Title: Mitochondria from yeast with phosphomimetic Sam37 (S194E/S199E/T201E) versus wild type at 37 °C

Mitochondria were isolated from Saccharomyces cerevisiae shifted to 37 °C that carry either wild-type Sam37 or a version in which S194, S199 and T201 are replaced by glutamate to mimic phosphorylation. Sam37 is part of the SAM complex, which inserts beta-barrel proteins such as Tom40, the central pore of the TOM import complex, into the outer mitochondrial membrane. Loss of TOM complexes would reduce import of most nuclear-encoded mitochondrial proteins.

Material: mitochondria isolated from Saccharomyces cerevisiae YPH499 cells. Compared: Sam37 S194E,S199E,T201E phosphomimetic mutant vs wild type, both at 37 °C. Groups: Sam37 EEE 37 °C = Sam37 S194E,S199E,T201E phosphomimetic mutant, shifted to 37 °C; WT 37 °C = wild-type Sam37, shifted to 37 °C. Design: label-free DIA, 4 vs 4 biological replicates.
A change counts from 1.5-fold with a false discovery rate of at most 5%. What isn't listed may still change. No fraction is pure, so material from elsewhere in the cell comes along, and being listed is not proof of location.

Of 2906 proteins compared, 38 were higher and 77 lower in “Sam37 EEE 37 °C” than in “WT 37 °C”.

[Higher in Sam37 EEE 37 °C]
Adenylate kinase isoenzyme 6 homolog FAP7 (FAP7): 2.2x, 4/4 agree, q=0.02; Enhancer of mRNA-decapping protein 3 (EDC3): 2.1x, 4/4 agree, q=0.006; ATP-dependent helicase NAM7 (NAM7): 2x, 4/4 agree, q=0.009; Coronin-like protein (CRN1): 2x, 4/4 agree, q=0.004; Heterotrimeric G protein gamma subunit GPG1 (GPG1): 1.9x, 4/4 agree, q=0.02; m7GpppN-mRNA hydrolase (DCP2): 1.8x, 4/4 agree, q=0.02; Lipid droplet organization protein LDO45 (LDO45): 1.8x, 4/4 agree, q=0.01; Uncharacterized membrane protein TOS7 (TOS7): 1.8x, 4/4 agree, q=0.009; Cx9C motif-containing protein 4, mitochondrial (CMC4): 1.8x, 4/4 agree, q=0.0007; Peroxisomal long-chain fatty acid import protein 2 (PXA1): 1.7x, 4/4 agree, q=0.03; Altered inheritance of mitochondria protein 3 (AIM3): 1.7x, 4/4 agree, q=0.03; Peroxisomal catalase A (CTA1): 1.7x, 4/4 agree, q=0.04; Uncharacterized trans-sulfuration enzyme YHR112C (YHR112C): 1.7x, 4/4 agree, q=0.01; Adenylyltransferase and sulfurtransferase UBA4 (UBA4): 1.7x, 4/4 agree, q=0.02; Heat shock protein 42 (HSP42): 1.7x, 4/4 agree, q=0.01; Uncharacterized RNA-binding protein YGR250C (YGR250C): 1.7x, 4/4 agree, q=0.02; Syntaxin PEP12 (PEP12): 1.7x, 4/4 agree, q=0.05; Heat shock protein 26 (HSP26): 1.7x, 4/4 agree, q=0.03; Cell division control protein 12 (CDC12): 1.7x, 4/4 agree, q=0.01; Uncharacterized protein YDR179W-A (YDR179W-A): 1.7x, 4/4 agree, q=0.04; Serine/threonine-protein kinase Haspin homolog ALK1 (ALK1): 1.6x, 4/4 agree, q=0.05; Sphingoid long chain base kinase 5 (LCB5): 1.6x, 4/4 agree, q=0.02; Protein SIS1 (SIS1): 1.6x, 4/4 agree, q=0.003; Cell division control protein 10 (CDC10): 1.6x, 4/4 agree, q=0.02.
Deadenylation-dependent mRNA-decapping factor PAT1 (PAT1): 1.6x, 4/4 agree, q=0.04; Autophagy-related protein 34 (ATG34): 1.6x, 4/4 agree, q=0.04; Protein transport protein SEC24 (SEC24): 1.6x, 4/4 agree, q=0.02; Protein transport protein SEC23 (SEC23): 1.6x, 4/4 agree, q=0.02; RNA-binding protein MRN1 (MRN1): 1.6x, 4/4 agree, q=0.04; Endoplasmic reticulum membrane protein 65 (EMP65): 1.6x, 4/4 agree, q=0.04; COPII coat assembly protein SEC16 (SEC16): 1.6x, 4/4 agree, q=0.02; Adenylyl cyclase-associated protein (SRV2): 1.5x, 4/4 agree, q=0.03; Protein component of the small (40S) ribosomal subunit (RPS30A): 1.5x, 4/4 agree, q=0.03; 26S proteasome regulatory subunit RPN13 (RPN13): 1.5x, 4/4 agree, q=0.02; Cell division control protein 11 (CDC11): 1.5x, 4/4 agree, q=0.03; Actin-related protein 2/3 complex subunit 3 (ARC18): 1.5x, 4/4 agree, q=0.05; ERAD-associated E3 ubiquitin-protein ligase ASI1 (ASI1): 1.5x, 4/4 agree, q=0.05; Casein kinase II subunit beta (CKB1): 1.5x, 4/4 agree, q=0.03.

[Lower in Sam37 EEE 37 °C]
Mitochondrial import receptor subunit TOM40 (TOM40): 3.4x, 4/4 agree, q=8e-05; Putative nitroreductase HBN1 (HBN1): 2.5x, 4/4 agree, q=0.0003; Uncharacterized protein YDR514C (YDR514C): 2.4x, 3/3 agree, q=0.01; Mitochondrial import receptor subunit TOM22 (TOM22): 2.3x, 4/4 agree, q=0.0001; NGG1-interacting factor 3 (NIF3): 2.3x, 4/4 agree, q=0.0001; Monoacylglycerol lipase (MGL2): 2.3x, 4/4 agree, q=0.003; Flavohemoprotein (YHB1): 2.2x, 4/4 agree, q=0.0001; Omega-amidase NIT3 (NIT3): 2.2x, 4/4 agree, q=0.0001; tRNA-dihydrouridine(20) synthase [NAD(P)+] (SMM1): 2.2x, 4/4 agree, q=0.0007; Alanine--glyoxylate aminotransferase 1 (AGX1): 2.1x, 4/4 agree, q=0.009; Probable ADP-ribose 1''-phosphate phosphatase YML087W (YMR087W): 2.1x, 4/4 agree, q=0.0003; PAB1-binding protein 1 (PBP1): 2.1x, 4/4 agree, q=0.0001; tRNA-dihydrouridine(16/17) synthase [NAD(P)(+)] (DUS1): 2.1x, 4/4 agree, q=0.0005; tRNA pseudouridine synthase 4 (PUS4): 2.1x, 4/4 agree, q=0.0003.
Protein PBP4 (PBP4): 2x, 4/4 agree, q=0.0001; mRNA export factor GLE1 (GLE1): 2x, 4/4 agree, q=0.002; Protein N-terminal amidase (NTA1): 2x, 4/4 agree, q=0.003; tRNA pseudouridine(31) synthase (PUS6): 2x, 4/4 agree, q=0.02; Acyl-protein thioesterase 1 (YLR118C): 2x, 4/4 agree, q=0.0003; Uncharacterized oxidoreductase YJR096W (YJR096W): 1.9x, 4/4 agree, q=0.0003; Cys-Gly metallodipeptidase DUG1 (DUG1): 1.9x, 4/4 agree, q=0.0001; Uncharacterized hydrolase YOR131C (YOR131C): 1.9x, 4/4 agree, q=0.0002; Uncharacterized protein YMR130W (YMR130W): 1.9x, 4/4 agree, q=0.003; Protein MRG3-like (YKL133C): 1.9x, 4/4 agree, q=0.005; Flap endonuclease 1 (RAD27): 1.9x, 4/4 agree, q=0.009; ABC1 family protein YPL109C, mitochondrial (YPL109C): 1.9x, 4/4 agree, q=0.003; Nicotinamide mononucleotide adenylyltransferase (POF1): 1.9x, 4/4 agree, q=0.001; 1-acylglycerol-3-phosphate O-acyltransferase ICT1 (ICT1): 1.9x, 4/4 agree, q=0.01.
pH-response transcription factor pacC/RIM101 (RIM101): 1.8x, 4/4 agree, q=0.01; 2-dehydropantoate 2-reductase (PAN5): 1.8x, 4/4 agree, q=0.001; IMPACT family member YDL177C (YDL177C): 1.8x, 4/4 agree, q=0.008; Peptide methionine sulfoxide reductase (MXR1): 1.8x, 4/4 agree, q=0.003; tRNA 2'-phosphotransferase (TPT1): 1.8x, 4/4 agree, q=0.003; Bis(5'-adenosyl)-triphosphatase (HNT2): 1.8x, 4/4 agree, q=0.008; Putative nitronate monooxygenase (YJR149W): 1.8x, 4/4 agree, q=0.03; NAD-capped RNA hydrolase NPY1 (NPY1): 1.8x, 4/4 agree, q=0.02; Glutathione S-transferase omega-like 2 (ECM4): 1.8x, 4/4 agree, q=0.003; Thiosulfate sulfurtransferase TUM1 (TUM1): 1.8x, 4/4 agree, q=0.0003; Adenosine 5'-monophosphoramidase HNT1 (HNT1): 1.8x, 4/4 agree, q=0.0008; Protein arginine methyltransferase NDUFAF7 homolog, mitochondrial (YKL162C): 1.8x, 4/4 agree, q=0.003; Mitochondrial aspartate-glutamate transporter AGC1 (AGC1): 1.8x, 4/4 agree, q=0.009; Deaminated glutathione amidase (NIT2): 1.7x, 4/4 agree, q=0.003.
Apurinic-apyrimidinic endonuclease 1 (APN1): 1.7x, 4/4 agree, q=0.002; Protein LSM12 (LSM12): 1.7x, 4/4 agree, q=0.003; Mitochondrial import receptor subunit TOM7 (TOM7): 1.7x, 4/4 agree, q=0.002; Mitochondrial inner membrane magnesium transporter MFM1 (MFM1): 1.7x, 4/4 agree, q=0.04; Dihydrofolate synthetase (FOL3): 1.7x, 4/4 agree, q=0.003; 5-formyltetrahydrofolate cyclo-ligase (FAU1): 1.7x, 4/4 agree, q=0.006; tRNA (guanine(26)-N(2))-dimethyltransferase, mitochondrial (TRM1): 1.7x, 4/4 agree, q=0.002; MIOREX complex component 5 (MRX5): 1.7x, 4/4 agree, q=0.03; Dihydrofolate reductase (DFR1): 1.7x, 4/4 agree, q=0.008; Mitochondrial membrane protein FMP33 (FMP33): 1.6x, 4/4 agree, q=0.03; Mitochondrial 2-oxodicarboxylate carrier 1 (ODC1): 1.6x, 4/4 agree, q=0.04; ATP-dependent permease MDL2, mitochondrial (MDL2): 1.6x, 4/4 agree, q=0.003; Protein SAP1 (SAP1): 1.6x, 4/4 agree, q=0.02; Glycerol-1-phosphate phosphohydrolase 2 (GPP2/GPP1): 1.6x, 4/4 agree, q=0.003.
Uncharacterized peptide chain release factor-like protein YLR281C, mitochondrial (YLR281C): 1.6x, 4/4 agree, q=0.004; Inositol monophosphatase 2 (INM2): 1.6x, 4/4 agree, q=0.03; Respiratory supercomplex factor 2, mitochondrial (RCF2): 1.6x, 4/4 agree, q=0.008; Uncharacterized protein YPR148C (YPR148C): 1.6x, 4/4 agree, q=0.05; Peroxisomal acyl-coenzyme A thioester hydrolase 1 (TES1): 1.6x, 4/4 agree, q=0.006; Peroxisomal coenzyme A diphosphatase 1, peroxisomal (PCD1): 1.6x, 4/4 agree, q=0.01; Cytochrome c oxidase assembly protein COX14 (COX14): 1.6x, 4/4 agree, q=0.02; Translation factor GUF1, mitochondrial (GUF1): 1.6x, 4/4 agree, q=0.007; Transcriptional activator POG1 (POG1): 1.6x, 3/3 agree, q=0.05; NADPH-dependent aldose reductase GRE3 (GRE3): 1.6x, 4/4 agree, q=0.008; Mitochondrial distribution and morphology protein 32 (MDM32): 1.6x, 4/4 agree, q=0.02; Glycerol-1-phosphate phosphohydrolase 1 (GPP1): 1.5x, 4/4 agree, q=0.02; Elongation factor Tu, mitochondrial (TUF1): 1.5x, 4/4 agree, q=0.005; Aspartyl aminopeptidase 4 (APE4): 1.5x, 4/4 agree, q=0.002.
Heme A synthase COX15 (COX15): 1.5x, 4/4 agree, q=0.03; Zinc-dependent endopolyphosphatase (PPN2): 1.5x, 4/4 agree, q=0.05; Triacylglycerol lipase 2 (TGL2): 1.5x, 4/4 agree, q=0.02; Uncharacterized protein YPL245W (YPL245W): 1.5x, 4/4 agree, q=0.009; Ribosome-releasing factor 2, mitochondrial (MEF2): 1.5x, 4/4 agree, q=0.004; 4-hydroxybenzoate polyprenyltransferase, mitochondrial (COQ2): 1.5x, 4/4 agree, q=0.03; Required for respiratory growth protein 1, mitochondrial (RRG1): 1.5x, 4/4 agree, q=0.05.

Tom40 and its partner Tom22, core subunits of the TOM complex, are among the most strongly reduced proteins. Among the increased proteins are cytosolic chaperones and stress proteins (HSP42, HSP26, SIS1) and mRNA decay factors (DCP2, EDC3, PAT1, NAM7). Because the material is an enriched mitochondrial fraction, changes in cytosolic proteins may reflect what co-sediments with mitochondria rather than their cellular levels.